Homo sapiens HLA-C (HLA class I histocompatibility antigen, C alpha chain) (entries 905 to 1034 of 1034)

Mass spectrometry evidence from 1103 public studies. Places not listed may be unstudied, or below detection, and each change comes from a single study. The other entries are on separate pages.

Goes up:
• BAP1 overexpression vs control — trophoblast organoids derived from human trophoblast stem cells — 1.8-fold (n=3)
• temozolomide for 3 days vs untreated — human U251 glioblastoma cells under continuous temozolomide treatment — 1.7-fold (n=5)
• temozolomide for 6 days vs untreated — human U251 glioblastoma cells under continuous temozolomide treatment — 2-fold (n=5)
• temozolomide for 10 days vs untreated — human U251 glioblastoma cells under continuous temozolomide treatment — 2.3-fold (n=5)
• temozolomide for 13 days vs untreated — human U251 glioblastoma cells under continuous temozolomide treatment — 2-fold (n=5)
• U266 EVs vs MM.1s EVs — extracellular vesicles from human U266 multiple myeloma cells vs extracellular vesicles from human MM.1s multiple myeloma cells — 5.4-fold (n=3)
• IFN-γ (24 h) vs untreated control at 24 h — human U-2 OS osteosarcoma cells — 2.9-fold (n=3)
• prostratin vs untreated — human U937 promonocytic cells — 1.5-fold (n=3)
• DON plus prostratin vs untreated — human U937 promonocytic cells — 1.4-fold (n=3)
• CKD stage 5 vs CKD stage 1 — urine of adult people — 3.9-fold (n=9)
• TA shRNA knockdown vs no knockdown, both with doxycycline for 9 days — human WaGa Merkel cell carcinoma cells — 11-fold (n=3)
• TA shRNA knockdown vs wild type (10 days) — human WaGa Merkel cell carcinoma cells — 3-fold (n=3)
• aging vs control — human WI-38 fibroblast cells — 1.6-fold

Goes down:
• SARS-CoV-2 infection (24 h) vs mock — human A549-ACE2 cells — 1.7-fold (n=4)
• adrenocortical tumour vs normal adrenal tissue — adrenal gland tissue from children — 1.5-fold (n=32)
• paraquat (100 µM, 24 h) vs untreated — primary human brain microvascular endothelial cells — 1.5-fold (n=3)
• BT-549 triple-negative breast cancer cells vs non-tumorigenic MCF-10A cells — human BT-549 breast cancer cells vs human MCF-10A breast epithelial cells — 1.5-fold (n=9)
• SARS-CoV-2 infection (24 h) vs mock — human Calu-3 cells — 2.3-fold (n=3)
• day 43 vs day 0 of differentiation — human cerebral organoids derived from stem cells — 2.2-fold (n=4)
• day 70 vs day 0 of differentiation — human cerebral organoids derived from stem cells — 2.2-fold (n=4)
• day 120 vs day 0 of differentiation — human cerebral organoids derived from stem cells — 2.1-fold (n=4)
• cortical organoids (IDMA medium) vs undifferentiated iPSCs — 10-week cortical organoids differentiated from human induced pluripotent stem cells vs human induced pluripotent stem cells (UCLiOO017-A-1 line) — quantified only in iPSC (n=3)
• cysteine vs untreated — human cultured cells — 2.5-fold (n=3)
• 90 days of differentiation vs undifferentiated stem cells — human neocortex-derived neuroepithelial stem cell cultures — 3.7-fold (n=3)
• 120 days of differentiation vs undifferentiated stem cells — human neocortex-derived neuroepithelial stem cell cultures — 2-fold (n=2)
• 3D bioreactor vs 2D plate culture, exomeres — conditioned medium of human DiFi colorectal cancer cells — quantified only in Exomere 2D (n=3)
• 40 µM berberine vs DMSO control — human DLD-1 colon cancer cells — 2.1-fold (n=3, technical repeats)
• embryoid bodies vs iPSCs — embryoid bodies differentiated from human hi12 iPSCs vs human hi12 induced pluripotent stem cells — 1.7-fold (n=3)
• embryoid body differentiation vs undifferentiated stem cells — embryoid bodies differentiated from human H9 embryonic stem cells vs human H9 embryonic stem cells — 1.5-fold (n=3)
• embryoid body differentiation vs undifferentiated stem cells — embryoid bodies differentiated from human HS980 embryonic stem cells vs human HS980 embryonic stem cells — 2.2-fold (n=3)
• hydrocortisone (2.75 µM, 48 h) vs vehicle — human H1944 lung adenocarcinoma cells grown after hormone deprivation — 1.7-fold (n=3)
• V8 protease (24 h) vs vehicle control — culture medium of human HaCaT keratinocytes — 2.8-fold (n=5)
• 20 µM berberine vs DMSO control — human HCT116 colon cancer cells — 2.3-fold (n=3, technical repeats)
• MRPS27 knockout vs wild type — human HEK293 cells — 2-fold (n=4)
• BI03058451 (1 µM, 24 h) vs DMSO — human HEK293 cells — 2.8-fold (n=3)
• cycloheximide (100 µg/ml, 24 h) vs DMSO — human HEK293 cells — 2.6-fold (n=3)
• CC-885 (1 µM, 24 h) vs DMSO — human HEK293 cells — 2.7-fold (n=3)
• COX6B1 knockout vs wild type — human HEK293 cells — 2.7-fold (n=3)
• DMAC1 knockout vs wild type — human HEK293T cells — 2.7-fold (n=3)
• HNF4A DNA-binding domain deletion vs wild type, at day 9 — hepatic progenitor cells (day 9 of differentiation) derived from human embryonic stem cells — quantified only in Day 9 WT (n=4)
• HNF4A SUMO consensus motif mutant (K365R, D367A) vs wild type, at day 9 — hepatic progenitor cells (day 9 of differentiation) derived from human embryonic stem cells — 1.6-fold (n=4)
• HNF4A DNA-binding domain deletion vs wild type, at day 16 — immature hepatocytes (day 16 of differentiation) derived from human embryonic stem cells — quantified only in Day 16 WT (n=4)
• diclofenac vs DMSO vehicle — human HepG2 hepatoma cells — 1.7-fold (n=3)
• IQGAP1 knockout vs parental — human HFE145 gastric epithelial cells — 2.3-fold (n=4)
• vaccinia virus 8 h vs 18 h mock — human HFFF-TERT fibroblasts — 1.4-fold (n=3)
• vaccinia virus 12 h vs 18 h mock — human HFFF-TERT fibroblasts — 1.6-fold (n=3)
• vaccinia virus 18 h vs 18 h mock — human HFFF-TERT fibroblasts — 1.8-fold (n=3)
• vaccinia virus infection (18 h) vs mock — human HFFF-TERT fibroblasts, cell-surface glycoprotein enrichment — 1.5-fold (n=2)
• narciclasine (24 h) vs DMSO — human HMC3 microglial cells — 1.8-fold (n=3)
• Inflachromene (5 days) vs untreated — proliferative early-passage human IMR90 lung fibroblasts — 2.1-fold (n=3)
• Ngn2-induced neurons (18 days) vs hiPSCs — human hiPSC-derived Ngn2-induced neurons vs human hiPSCs — 5.3-fold (n=2)
• day 1 vs day 0 of neuronal differentiation — H9 human embryonic stem cells differentiating into induced neurons by NGN2 induction — 1.3-fold (n=2)
• day 2 vs day 0 of neuronal differentiation — H9 human embryonic stem cells differentiating into induced neurons by NGN2 induction — 1.9-fold (n=2)
• day 4 vs day 0 of neuronal differentiation — H9 human embryonic stem cells differentiating into induced neurons by NGN2 induction — 5.2-fold (n=2)
• day 6 vs day 0 of neuronal differentiation — H9 human embryonic stem cells differentiating into induced neurons by NGN2 induction — 7.2-fold (n=2); this study has 3 more such comparisons
• 9 days of differentiation vs undifferentiated iPSCs — human iPSC-derived NGN2-induced glial-free excitatory neurons (igNeurons) differentiated from iPSCs — 10-fold (n=3)
• day 40 neurons vs undifferentiated iPSCs — human iPSC-derived NGN2-induced glial-free excitatory neurons (igNeurons) differentiated from iPSCs — 1.7-fold (n=3)
• day 7 of neuronal induction vs undifferentiated iPSCs — human iPSC-derived cells carrying doxycycline-inducible NGN2, cultured feeder-free — quantified only in iPSC (n=3)
• day 14 of neuronal induction vs undifferentiated iPSCs — human iPSC-derived cells carrying doxycycline-inducible NGN2, cultured feeder-free — 2.6-fold (n=3)
• iPSC 201B7 vs parental dermal fibroblasts — human induced pluripotent stem cells 201B7 vs human dermal fibroblasts HDF1388 in culture — 3.5-fold (n=3)
• day 17 of differentiation vs day 0 — human induced pluripotent stem cells differentiated into keratinocytes in culture — 1.5-fold (n=5)
• day 3 of neuronal differentiation vs undifferentiated iPSCs — human KOLF2.1J iPSCs differentiated into neurons in culture — 6.3-fold (n=5)
• day 7 of neuronal differentiation vs undifferentiated iPSCs — human KOLF2.1J iPSCs differentiated into neurons in culture — 7.5-fold (n=5)
• day 10 of neuronal differentiation vs undifferentiated iPSCs — human KOLF2.1J iPSCs differentiated into neurons in culture — 13-fold (n=5)
• day 14 of neuronal differentiation vs undifferentiated iPSCs — human KOLF2.1J iPSCs differentiated into neurons in culture — 8-fold (n=5); this study has 2 more such comparisons
• RNF19B activation vs non-targeting control, both after CTL019 CAR-T cells — human JeKo-1 mantle cell lymphoma cells with CRISPR activation — 1.5-fold (n=3)
• chronic BRAF-inhibitor resistant vs parental, both DMSO-treated — human K029A melanoma cells — 1.8-fold (n=3)
• pitavastatin plus GGPP vs pitavastatin alone, in BRAF-inhibitor resistant cells — human K029A melanoma cells — 1.5-fold (n=3)
• TGF-β1 (72 h) vs untreated — culture medium of human kidney PDGFRβ+ mesenchymal cells — 1.4-fold (n=3)
• LNCaP prostate cancer cells vs benign RWPE-1 cells, both in MEM — human LNCaP prostate cancer cells vs human RWPE-1 benign prostate epithelial cells — 4.6-fold (n=3)
• compound T (48 h) vs DMSO — human LNCaP cells — 2.3-fold (n=3)
• day 15 of differentiation vs day 0, wild type — human LUHMES cells differentiated towards neurons in culture — 1.6-fold (n=3)
• M2a vs M1 polarization, both in 2D culture — human macrophages cultured on type I collagen — 2.4-fold (n=2)
• long-term estrogen-deprived (LTED) vs parental, both serum-starved and unstimulated — human MCF7 breast cancer cells — 3.8-fold (n=3)
• tamoxifen-resistant (TAMR) vs parental, both serum-starved and unstimulated — human MCF7 breast cancer cells — 1.8-fold (n=3)
• long-term estrogen-deprived (LTED) cells in their own estrogen-free medium vs parental cells in normal medium — human MCF7 breast cancer cells — 4.6-fold (n=3)
• tamoxifen-resistant (TAMR) cells with 4-hydroxytamoxifen vs parental cells in normal medium — human MCF7 breast cancer cells — 1.7-fold (n=3)
• long-term estrogen deprivation vs parental regular medium — human MCF7 breast cancer cells — 6.4-fold (n=3)
• palbociclib (7 days) vs DMSO — serum-free culture medium of human MDA-MB-231 breast cancer cells — 1.4-fold (n=3)
• Plasmax vs DMEM culture medium — human MDA-MB-231BR breast cancer cells — 2.5-fold (n=3)
• 100 nM crenolanib vs DMSO control — human MOLM-14 acute myeloid leukemia cells — 1.4-fold (n=3)
• 100 nM crenolanib vs DMSO control — extracellular vesicles secreted by human MOLM-14 acute myeloid leukemia cells — 1.4-fold (n=3)
• 10 nM crenolanib plus 50 nM HPI-1 vs DMSO control — extracellular vesicles secreted by human MOLM-14 acute myeloid leukemia cells — 1.4-fold (n=3)
• M2a (M-CSF, then IL-4 and IL-13) vs M1 (GM-CSF, then LPS and IFN-γ) — primary human monocyte-derived macrophages differentiated in vitro from blood CD14+ monocytes — 4.8-fold (n=4)
• M2c (M-CSF, then IL-10) vs M1 (GM-CSF, then LPS and IFN-γ) — primary human monocyte-derived macrophages differentiated in vitro from blood CD14+ monocytes — 4.7-fold (n=4)
• day 10 vs day 1 of differentiation, without IGF1 — primary human myotubes differentiated in culture from skeletal muscle myoblasts in serum-free medium — 1.8-fold (n=4)
• day 10 vs day 1 of differentiation, with IGF1 — primary human myotubes differentiated in culture from skeletal muscle myoblasts in serum-free medium — 1.7-fold (n=4)
• day 21 neural stem cells vs day 0 iPSCs — 3D neural stem cell spheroids derived from human SBAD2 iPSCs by neural induction vs human SBAD2 induced pluripotent stem cells — 2.3-fold (n=5)
• doxycycline-induced EWSR1-FLI1 knockdown vs untreated — human POE Ewing sarcoma cells with doxycycline-inducible EWSR1-FLI1 shRNA — 2.9-fold (n=3)
• doxycycline-induced EWSR1-FLI1 knockdown vs untreated — human RH-1 Ewing sarcoma cells with doxycycline-inducible EWSR1-FLI1 shRNA — 2.5-fold (n=3)
• KSFM vs MEM culture medium in RWPE-1 cells — human RWPE-1 benign prostate epithelial cells — 4.1-fold (n=3)
• synovial sarcoma vs undifferentiated pleomorphic sarcoma — formalin-fixed paraffin-embedded soft tissue sarcoma tumours from patients — 2-fold (n=8)
• 4 days vs 0 min of differentiation — human pluripotent stem cells differentiating into cerebral organoids — 1.6-fold (n=4)
• GPX1 shRNA knockdown vs non-targeting control shRNA — human T-5H-FC#1 myxoid liposarcoma model cells transduced with lentiviral shRNA, grown as adherent monolayer cultures — 1.7-fold (n=3)
• GRASP55 knockout vs wild type — secreted proteins in culture medium of human WI-26 fibroblasts — 1.6-fold (n=4)

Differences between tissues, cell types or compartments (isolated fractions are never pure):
• embryonal carcinoma cells vs foreskin fibroblasts — Homo sapiens — 3.8-fold lower (n=3)
• density fraction 4 (endo-lysosomal-enriched EVs) vs fraction 1 (plasma membrane-enriched EVs) — extracellular vesicles isolated by density gradient from postmortem brain tissue of individuals with Alzheimer's disease — 1.9-fold lower (n=8)
• immune-enriched vs tumor-enriched cellular neighborhood — archival FFPE triple-negative breast cancer tissue, laser-microdissected cellular neighborhoods — 1.7-fold lower (n=4)
• nucleus vs cytosol, resting cells — Homo sapiens CD4+ T cells — 3.1-fold higher (n=3)
• CD8+ T cells vs B cells — Homo sapiens — 2.2-fold higher (n=4)
• isolated cerebral vessels vs bulk cortical tissue — cortical brain tissue of healthy adult humans — 9.5-fold higher (n=4)
• nucleus vs cytoplasm in mock-infected cells — Homo sapiens cultured cells — quantified only in mock cytoplasm (n=4)
• fibroblasts vs iPSCs — Homo sapiens — 3.8-fold higher (n=3)
• nuclear vs cytoplasmic fraction, mock-infected — Homo sapiens foreskin fibroblasts — 3.1-fold lower (n=3)
• HCT116 vs HCT15 cells, both with BSA vehicle — Homo sapiens — 2-fold higher (n=6)
• microsomes vs cell lysate — human HEK293T cells expressing cleavable epitope-tagged REEP5 — 2.2-fold higher (n=3)
• microsomes vs cell lysate — human HEK293T cells expressing cleavable epitope-tagged SEC61b — 2.1-fold higher (n=3)
• HepG2 cells vs PH5CH hepatocytes — Homo sapiens — 2-fold higher (n=3)
• HT-29 cells vs iPSCs — Homo sapiens — 2.1-fold lower (n=3)
• Huh-7 Lunet hepatoma cells vs HEK293 cells — Homo sapiens — quantified only in HEK293 (n=4)
• hiPS cells vs HEK293 cells, both carrying inducible KRAB-dCas9 — Homo sapiens — 3.1-fold higher (n=3)
• 100,000 g pellet vs 10,000 g pellet — extracellular vesicles from conditioned medium of human Jurkat cells — 2.6-fold higher (n=3)
• KURAMOCHI vs OVSAHO cells — Homo sapiens — 3.6-fold lower (n=6)
• KURAMOCHI vs CAOV3 cells — Homo sapiens — 12-fold lower (n=6)
• CD44-negative GLAST-negative oligodendrocyte-like cells vs CD44-positive GLAST-positive astrocyte-like cells — sorted cells of the IDH1-mutant astrocytoma-derived line LGG275 after growth factor withdrawal — 2.2-fold lower (n=3)
• liver sinusoidal endothelial cells vs hepatocytes — Homo sapiens — 4.2-fold higher (n=3)
• MCF-7 vs HEK293 cells — Homo sapiens — 1.9-fold lower (n=3)
• MoVes vs small EVs — extracellular vesicles from human MDA-MB-231 breast cancer cells — 2.2-fold higher (n=3)
• monocytes vs CD8+ T cells — Homo sapiens — 1.6-fold lower (n=4)
• nucleus vs cytosol — human neural stem cells — 1.9-fold higher (n=4)
• PC3 vs 22RV1 cells, both vehicle controls in full medium — Homo sapiens — 2.3-fold higher (n=2)
• RKO cells vs iPSCs — Homo sapiens — 1.9-fold higher (n=3)
• SCC-25 cells vs HSC-6 cells — Homo sapiens — 13-fold higher (n=3)
• fibroblast-like synoviocytes vs mesenchymal stromal cells — Homo sapiens — 2-fold higher (n=5)
• extracellular vesicles vs whole cell lysate — Homo sapiens trophectoderm stem cells — 5.1-fold higher (n=6)
• whole adipose tissue vs stromal vascular fraction — Homo sapiens — 2.1-fold lower (n=7)

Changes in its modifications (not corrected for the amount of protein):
• S353 phosphorylation (P10321): 10% serum (10 min) vs untreated — human cardiac myocytes (HCM) in culture — 4-fold lower (n=4)
• S353 phosphorylation (P10321): 10% serum (10 min) vs untreated — human ML-1 cells — 1.9-fold lower (n=4)
• S357 phosphorylation (P10321): 10% serum (10 min) vs untreated — human cardiac myocytes (HCM) in culture — 4.8-fold lower (n=4)
• S66 phosphorylation (P10321): z-VAD-FMK added to carfilzomib vs carfilzomib alone — human MM.1S multiple myeloma cells — 3.5-fold higher (n=3)